# 15-HEPE

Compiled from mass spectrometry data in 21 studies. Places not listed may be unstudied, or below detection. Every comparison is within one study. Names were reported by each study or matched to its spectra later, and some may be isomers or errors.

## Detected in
* blood plasma (Homo sapiens) | 6 studies
* blood serum (Mus musculus) | 3 studies
* blood plasma (Mus musculus) | 2 studies
* corpus luteum (Bos taurus) | 1 study
* umbilical cord blood plasma (Homo sapiens) | 1 study
* liver (Homo sapiens) | 1 study
* feces (Homo sapiens) | 1 study
* bronchoalveolar lavage fluid (Macaca mulatta) | 1 study
* blood plasma (Macaca mulatta) | 1 study
* left lung (Macaca mulatta) | 1 study
* right lung (Macaca mulatta) | 1 study
* trachea (Macaca mulatta) | 1 study
* heart (Mus musculus) | 1 study
* adipose tissue (Mus musculus) | 1 study
* lung (Mus musculus) | 1 study
* colon (Mus musculus) | 1 study
* blood plasma (Ovis aries) | 1 study
* adipose tissue (Ovis aries) | 1 study
* pulmonary artery (Ovis aries) | 1 study

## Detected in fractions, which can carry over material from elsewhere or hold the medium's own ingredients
* bone marrow-derived macrophages, culture medium (Mus musculus) | 1 study

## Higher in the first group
* SACM (1%, 3 h) vs untreated, wild type [supernatants of polarized bone marrow-derived macrophages from female mice (polarization phenotype not specified per column)]: 2.4× (n=4)
* SACM (1%, 3 h) vs untreated, wild type [supernatants of polarized bone marrow-derived macrophages from male mice (polarization phenotype not specified per column)]: 2.6× (n=5)

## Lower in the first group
* chronic hypoxia vs normoxia [arterial plasma of fetal sheep]: 2.6× (n=4)
* chronic hypoxia vs normoxia [carotid artery of fetal sheep]: 4.7× (n=5)
* high-fat diet vs low-fat diet, in wild type [colon of female Pla2g10+/+ mice]: 7.4× (n=8)
* transverse aortic constriction vs sham, in Pla2g6 wild-type mice [hearts of adult male C57BL/6J mice]: 3.7× (n=5)
* chronic hypoxia vs normoxia [pulmonary artery of fetal sheep]: 11× (n=6)